Exosc5, Exosome complex component RRP46 in Mus musculus

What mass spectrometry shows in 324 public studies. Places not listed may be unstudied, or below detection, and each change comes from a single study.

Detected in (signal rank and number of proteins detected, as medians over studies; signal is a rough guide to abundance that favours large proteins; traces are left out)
* pluripotent stem cells: #1200 of 7000 (1 study)
* CLU177 cells: #890 of 4100 (1 study)
* pancreatic cancer organoids: #1100 of 5100 (1 study)
* T-cell blasts: #970 of 4100 (1 study)
* CD4+ T cells: #1400 of 7100 (7 studies, 1100 to 3800)
* mIMCD-3 cells: #1300 of 5100 (2 studies, 1100 to 1400)
* marginal zone B cells: #1300 of 4900 (1 study)
* splenic marginal zone B cells: #1300 of 4900 (1 study)
* CD8+ T cells: #1500 of 6100 (14 studies, middle half 1400 to 1800)
* fetal liver HSPCs: #1200 of 3800 (1 study)
* spleen T cells: #1200 of 3300 (1 study)
* mini-oocytes: #1700 of 6000 (1 study)
* Hoxb8 progenitor cells: #1500 of 4800 (1 study)
* preCFU-E bone marrow progenitors: #1500 of 4400 (1 study)
* thymus: #2000 of 7800 (3 studies, 1800 to 3800)
* lung adenocarcinoma cells: #1700 of 5500 (1 study)
* kidney medullary cells: #1500 of 4200 (1 study)
* J774A.1 cells: #1900 of 5900 (1 study)
* small cell lung cancer cells: #1900 of 5700 (1 study)
* embryonic stem cells: #1700 of 5000 (25 studies, middle half 1600 to 2100)
* IMG microglial cells: #2200 of 7700 (2 studies, 2000 to 2400)
* leukemia stem cells: #1900 of 6100 (2 studies, 1600 to 2300)
* microglia: #2000 of 6300 (7 studies, 1400 to 3300)
* activated B cells: #2200 of 7800 (2 studies, 2100 to 2400)
* BMA3.1A7 cells: #1900 of 5500 (1 study)
* small intestine: #2100 of 6900 (1 study)
* glomerulus: #2100 of 6300 (3 studies, 2000 to 4400)
* peritoneal macrophages: #2100 of 6800 (1 study)
* spleen B cells: #2000 of 5900 (2 studies, 1900 to 2100)
* blood progenitor cells: #2400 of 8300 (1 study)
* anterior presomitic mesoderm: #2300 of 7500 (1 study)
* somites: #2300 of 7500 (1 study)
* B16-F10 cells: #2300 of 7400 (1 study)
* preMegE bone marrow progenitors: #1800 of 4200 (1 study)
* posterior presomitic mesoderm: #2400 of 7400 (1 study)
* full-grown oocytes: #1800 of 4200 (1 study)
* blastocyst: #1800 of 4400 (3 studies, 1200 to 1900)
* immortalized bone marrow-derived macrophages: #1800 of 4400 (5 studies, 1300 to 2200)
* B cells: #2100 of 6000 (3 studies, 2000 to 2200)
* iKras PDAC cells: #2000 of 5100 (1 study)
* neuroblastoma tumor: #2500 of 8200 (2 studies, 2200 to 2800)
* retinal progenitor cells: #1900 of 4700 (1 study)
* natural killer cells: #1900 of 4600 (2 studies, 1800 to 2000)
* pancreatic cancer cells: #2400 of 7100 (1 study)
* CGR8 cells: #2200 of 6000 (1 study)
* cytotoxic T cells: #2300 of 6600 (5 studies, 1800 to 2600)
* head: #2200 of 5800 (1 study)
* naive CD8+ T cells: #2000 of 4700 (2 studies)
* Ba/F3 cells: #1900 of 4300 (2 studies, 1700 to 2100)
* mammary tumor cells: #1500 of 2800 (2 studies, 1300 to 1800)
* AML cells: #2200 of 5600 (1 study)
* Hepa 1-6 cells: #2300 of 6100 (2 studies, 2200 to 2400)
* round spermatids: #2300 of 6100 (2 studies, 2100 to 2500)
* RAW264.7 cells: #2200 of 5300 (3 studies, 2000 to 2400)
* gastruloids: #2100 of 5000 (1 study)
* pancreatic epithelial cells: #2200 of 5400 (1 study)
* embryonic fibroblasts: #2400 of 6500 (18 studies, middle half 2200 to 3300)
* lymph node T cells: #2600 of 7000 (1 study)
* T cells: #2500 of 6800 (2 studies, 2000 to 3000)
* bone marrow pro/pre-B cells: #2000 of 4200 (1 study)
* Neuro-2a cells: #2600 of 6900 (3 studies, 2000 to 2700)
* immortalized macrophages: #2200 of 4900 (1 study)
* splenic red pulp macrophages: #2500 of 6400 (1 study)
* bone marrow inflammatory monocytes: #2600 of 6700 (1 study)
* spleen: #2700 of 7500 (9 studies, middle half 2500 to 3300)
* LLC cells: #2300 of 5500 (1 study)
* inhibitory forebrain neurons: #2000 of 3800 (1 study)
* naive CD4+ T cells: #1800 of 3100 (1 study)
* muscle satellite cells: #1700 of 2700 (1 study)
* spinal cord stem cell cultures: #2900 of 7700 (1 study)
* Y1 cells: #1900 of 3400 (1 study)
* hepatoma cells: #3100 of 8600 (1 study)
* tenocytes: #2600 of 6200 (1 study)
* Pfa1 embryonic fibroblasts: #1800 of 2800 (1 study)
* embryo: #2500 of 5700 (1 study)
* GT1-7 cells: #2100 of 3700 (1 study)
* kidney glomerulus: #3200 of 8800 (1 study)
* embryo head: #2900 of 7400 (1 study)
* spinal cord neural stem cells: #2500 of 5400 (1 study)
* Hoxb8-FL cells: #1700 of 2600 (1 study)
* primary myoblasts: #2400 of 5000 (2 studies, 2000 to 2900)
* MutuDC cells: #2800 of 6400 (1 study)
* muscle stem cells: #2700 of 5900 (2 studies, 1900 to 3500)
* hepatocytes: #3000 of 7100 (2 studies, 2600 to 3300)
* NIH-3T3 cells: #2700 of 5800 (4 studies, 1700 to 3300)
* C2C12 cells: #2800 of 6100 (2 studies, 2600 to 3000)
* MEF cells: #2600 of 5100 (1 study)
* ovary: #3000 of 6900 (2 studies, 2400 to 3600)
* testis: #3100 of 7200 (5 studies, 2700 to 3400)
* brain endothelial cells: #2700 of 5500 (1 study)
* cultured microglia: #3100 of 7000 (1 study)
* embryonic cerebral cortex: #2900 of 6200 (2 studies, 2300 to 3500)
* NCU10K cells: #2200 of 3600 (1 study)
* peritoneal exudate cells: #2600 of 4700 (1 study)
* astrocytes: #3100 of 6800 (2 studies, 2900 to 3400)
* cortical thymic epithelial cells: #2000 of 2900 (1 study)
* BV-2 cells: #3000 of 6200 (3 studies, 2300 to 3500)
* neural stem cells: #3100 of 6500 (2 studies, 2300 to 3900)
* paw skin: #3200 of 6900 (2 studies, 3100 to 3300)
* lung neutrophils: #2500 of 4200 (1 study)
* retina: #2900 of 5800 (5 studies, 2700 to 4700)
* activated CD4+ T cells: #2600 of 4600 (2 studies, 2600 to 2700)
* bone marrow monocytes: #2500 of 4100 (1 study)
* spermatogonia: #3000 of 5900 (2 studies, 2300 to 3800)
* AML12 cells: #2500 of 4100 (3 studies, 2200 to 3400)
* cortical cultures (Mus musculus with Human alphaherpesvirus 1): #2500 of 4100 (1 study)
* bone marrow: #3500 of 7600 (2 studies, 2900 to 4000)
* bEnd.3 cells: #2900 of 5300 (2 studies, 2700 to 3100)
* spinal cord macrophages: #3800 of 8400 (1 study)
* Th2 cells: #3600 of 7200 (2 studies, 2100 to 5000)
* peritoneal mast cells: #2900 of 4700 (1 study)
* Th17 cells: #2900 of 4600 (2 studies, 2000 to 3800)
* hematopoietic progenitor cells: #3500 of 6600 (1 study)
* intestinal organoids: #3100 of 5300 (2 studies, 2800 to 3500)
* intestinal crypts: #2700 of 4100 (1 study)
* spermatocytes: #3600 of 7000 (1 study)
* bone marrow-derived macrophages: #3400 of 6300 (6 studies, 2900 to 5200)
* kidney tubules: #3500 of 6600 (1 study)
* intestinal epithelial cells: #3700 of 7300 (1 study)
* calvaria: #2900 of 4600 (1 study)
* lung fibroblasts: #3700 of 7100 (1 study)
* B16 cells: #3300 of 5600 (1 study)
* neocortex: #3200 of 5100 (1 study)
* MIN6 cells: #4000 of 8300 (1 study)
* LM3 cells: #3400 of 5800 (1 study)
* γδT17 cells: #3500 of 6100 (1 study)
* liver: #3600 of 6400 (26 studies, middle half 3000 to 4100)
* pancreas: #3900 of 7400 (2 studies, 3500 to 4300)
* kidney: #3700 of 6700 (9 studies, middle half 2800 to 4000)
* colon: #4300 of 8800 (3 studies, 3000 to 4600)
* cancer-associated fibroblasts: #3400 of 5500 (1 study)
* aorta: #3200 of 4800 (1 study)
* cardiomyocytes: #3500 of 5800 (2 studies, 3000 to 4000)
* fibroblasts: #3700 of 6400 (2 studies, 2400 to 5000)
* pancreatic islets: #4300 of 8400 (3 studies, 3700 to 4600)
* small intestine epithelium: #3300 of 4900 (1 study)
* forebrain: #4100 of 7600 (1 study)
* activated splenocytes: #3300 of 5000 (1 study)
* lung: #4000 of 7300 (6 studies, 3000 to 5500)
* thoracic aorta: #4200 of 7900 (1 study)
* forebrain excitatory neurons: #3200 of 4700 (1 study)
* neural retina: #3800 of 6200 (2 studies, 3300 to 4200)
* colon epithelial cells: #4000 of 6800 (3 studies, 3100 to 4600)
* ileum: #3800 of 6100 (1 study)
* distal colon: #3800 of 6000 (1 study)
* preosteoclasts: #3600 of 5600 (1 study)
* NSC-34 cells: #3900 of 6300 (1 study)
* ML-1 cells: #4100 of 7000 (1 study)
* N9 microglia: #3900 of 6300 (1 study)
* hippocampus: #4000 of 6600 (2 studies, 3100 to 4800)
* epididymal white adipose tissue: #4000 of 6700 (2 studies, 3900 to 4200)
* skin fibroblasts: #3600 of 5400 (1 study)
* adipose tissue: #4000 of 6500 (1 study)
* proximal colon: #3800 of 5900 (1 study)
* cortical neurons: #3800 of 5900 (2 studies, 3000 to 4700)
* large intestine: #4300 of 7300 (1 study)
* forearm bone: #4100 of 6400 (1 study)
* pelvis: #4000 of 6100 (1 study)
* cerebral cortex: #4200 of 6800 (1 study)
* brain: #4700 of 8100 (4 studies, 2500 to 6900)
* femur: #4200 of 6200 (1 study)
* stomach: #4700 of 7700 (2 studies, 4600 to 4800)
* visceral adipose tissue: #5000 of 8700 (1 study)
* sciatic nerve: #4600 of 7100 (2 studies, 4300 to 4900)
* subcutaneous adipose tissue: #5100 of 8700 (1 study)
* MH22a cells: #4400 of 6300 (1 study)
* gonadal white adipocytes: #4900 of 7600 (1 study)
* intestine: #5000 of 8000 (1 study)
* brown adipose tissue: #5400 of 7900 (1 study)
* primary neurons: #5800 of 9200 (1 study)
* dorsal root ganglion: #5800 of 8800 (2 studies, 5300 to 6300)
* glomeruli: #6500 of 9700 (1 study)

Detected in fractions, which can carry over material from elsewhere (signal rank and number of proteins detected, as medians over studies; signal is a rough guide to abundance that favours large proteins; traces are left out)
* embryonic stem cells, acid-extracted histones: #260 of 1200 (1 study)
* C2C12 cells, nucleus: #760 of 5800 (1 study)
* embryonic stem cells, nucleus: #750 of 4900 (2 studies, 500 to 1000)
* mesothelial cells, membranes: #960 of 6000 (1 study)
* J774 macrophages, light membranes: #760 of 3100 (1 study)
* pluripotent stem cells, chromatin: #1000 of 5600 (1 study)
* small intestinal epithelial cells, cytosol: #1100 of 4900 (1 study)
* small intestinal epithelial cells, membranes: #1300 of 6400 (1 study)
* bone marrow, cytoplasm: #1600 of 7300 (1 study)
* embryonic stem cells, chromatin: #1500 of 6100 (2 studies, 860 to 2100)
* bone marrow, membranes: #2300 of 8900 (1 study)

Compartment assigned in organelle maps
* nucleus, non-chromatin: E14TG2a cells
* nucleus: liver

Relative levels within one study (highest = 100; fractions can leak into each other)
* blastocyst 100, morula 78, 8-cell embryo 49, 4-cell embryo 40, down to late 1-cell embryo 30
* microglia 100, BV-2 cells 43, cultured microglia 21
* liver 100, kidney 28, brain 24
* paw skin 100, dorsal root ganglion 42, dorsal spinal cord 41, sciatic nerve 38
* fractions of neural stem cells: nucleus 100, cytosol 46, whole 36
* fractions of 4T1 cells: large extracellular vesicles 100, small extracellular vesicles 79, 2800 g pellet 59, blebbisomes 26

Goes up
* blastocyst vs full-grown oocyte — blastocysts from C57BL/6J female x PWK/PhJ male mice, cultured in vitro from 8-cell embryos vs full-grown oocytes of C57BL/6J female mice — 3.6x (n=2)
* LPS (6 h) vs untreated, in MARCKS knockout cells — immortalized mouse macrophages with CRISPR MARCKS knockout — 1.6x (n=3)
* 8F mini-oocytes (day 21) vs in vivo fully grown oocytes — oocyte-like cells (mini-oocytes) induced in culture from mouse embryonic stem cells vs fully grown oocytes collected from ovaries of mice — 1.5x (n=3)
* BSO for 14 h vs untreated, in Txnrd1 knockout cells — mouse Pfa1 cells — quantified only in Txnrd1 ko + BSO 14 h (n=5)
* young plasma sEV injection vs PBS injection — testis of 21-month-old male C57BL/6J mice — 1.8x (n=4)

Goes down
* Myc knockout vs control — splenic follicular B cells from mice, sorted and activated in culture with anti-IgM and IL-4 for 24 h — 1.5x (n=3)
* anti-CD40 + IL-4 (40 h) vs naive — B cells purified from lymph nodes of adult C57BL/6 mice — 1.8x (n=3)
* anti-IgM + IL-4 (40 h) vs naive — B cells purified from lymph nodes of adult C57BL/6 mice — 1.8x (n=3)
* Compound 27 Elovl1 inhibitor (5 days) vs vehicle — cytoplasmic fraction of bone marrow cells from INR leukemic mice co-cultured with bone marrow endothelial cells — 1.5x (n=3)
* C. rodentium-attached vs non-attached cells, wild-type infection at 6 dpi — EpCAM+ colonic epithelial cells sorted from distal colon of C57BL/6 mice — 1.4x (n=3)
* C. rodentium-attached vs non-attached cells, CRM12 infection at 6 dpi — EpCAM+ colonic epithelial cells sorted from distal colon of C57BL/6 mice — 1.4x (n=3)
* 4 weeks vs 1 week of age — kidney of C57BL/6J mice — 1.7x (n=10)
* valinomycin vs vehicle — mouse NIH-3T3 fibroblasts — 2x (n=3)
* postnatal day 5 vs day 2 — oocytes isolated from mouse ovaries — 2.7x (n=6)
* cold (5 °C) vs thermoneutral (30 °C), 3 weeks — subcutaneous white adipose tissue of male C57BL/6J mice — 1.6x (n=5)

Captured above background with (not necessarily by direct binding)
* 10 µM sterculic acid vs vehicle, no LPS — streptavidin pull-downs of biotin-tetrazine clicked proteins from mouse DC2.4 dendritic cells — 3x (n=3)
* 10 µM sterculic acid vs vehicle, both after 100 ng/mL LPS for 24 h — streptavidin pull-downs of biotin-tetrazine clicked proteins from mouse DC2.4 dendritic cells — 4.1x (n=3)
* mTurbo-RBM7 (10 min biotin) vs untagged cells (10 min biotin) — streptavidin pull-downs from mouse embryonic stem cells — quantified only in RBM7 10 min (n=3)
* DIS3L-GFP pull-down vs wild-type mock pull-down — anti-GFP pull-downs from liver of Dis3l-GFP knock-in mice and wild-type mice — quantified only in Liver DIS3L-GFP (n=2)
* EED pull-down from wild-type vs Eed knockout cells — anti-EED pull-downs from mouse trophoblast stem cells — 2.4x (n=3)

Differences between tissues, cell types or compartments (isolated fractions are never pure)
* isolated brain endothelial cells vs full brain tissue — Mus musculus — 2.2x higher (n=4)
* kidney vs liver, ZT4 — Mus musculus nuclear extract — 1.7x lower (n=3)
* kidney vs liver, ZT7 — Mus musculus nuclear extract — 1.5x lower (n=3)
* liver vs brain — Mus musculus — 4.1x higher (n=2)
* lung vs liver, ZT7 — Mus musculus nuclear extract — 1.7x lower (n=3)
* nucleus vs whole cell input — mouse neural stem cells — 2.8x higher (n=4)
* nucleus vs cytosol — mouse neural stem cells — 2.1x higher (n=4)
* TIS vs parental cell lysate — Mus musculus T-cell blasts — quantified only in CD4 T cells (n=3)
* exosomes vs parental cell lysate — Mus musculus T-cell blasts — 1.6x higher (n=3)
* exosomes vs parental cell lysate — Mus musculus T-cell blasts — 3.7x lower (n=3)

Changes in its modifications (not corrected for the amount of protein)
* S19 phosphorylation (Q9CRA8): dexamethasone vs untreated, both insulin-stimulated — mouse 3T3-L1 adipocytes differentiated in culture — 2.9x lower (n=4)
* S19 phosphorylation (Q9CRA8): dexamethasone vs untreated, both unstimulated — mouse 3T3-L1 adipocytes differentiated in culture — 2.1x lower (n=4)
* S20 phosphorylation (Q9CRA8): EPO vs untreated, wild-type JAK2 — mouse Ba/F3 pro-B cells expressing JAK2 — 3.2x lower (n=4)
* S20 phosphorylation (Q9CRA8): ruxolitinib and EPO vs EPO alone, wild-type JAK2 — mouse Ba/F3 pro-B cells expressing JAK2 — 4.5x higher (n=4)
* S23 phosphorylation (Q9CRA8): 72 h of epiblast-like cell induction vs untreated — mouse embryonic stem cells (E14TG2a) differentiated towards epiblast-like cells — 2.8x higher (n=4)
* S23 phosphorylation (Q9CRA8): 32 °C vs 37 °C, both in 350 mOsm/l medium — quiescent primary lung fibroblasts from mice, grown to confluence in culture — 1.3x higher (n=2)